# SQRDL Sulfide:quinone oxidoreductase, mitochondrial in Bos taurus

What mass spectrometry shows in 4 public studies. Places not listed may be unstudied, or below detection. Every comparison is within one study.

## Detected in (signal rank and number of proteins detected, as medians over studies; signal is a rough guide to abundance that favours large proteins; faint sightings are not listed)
- oocytes; #570 of 840 (1 study)
- anterior pituitary; #1400 of 3800 (1 study)
- testis; #1900 of 4400 (1 study)
- MDBK cells (Bos taurus with Caprine alphaherpesvirus 1); #1800 of 3100 (1 study)
- MDBK cells; #1900 of 3100 (1 study)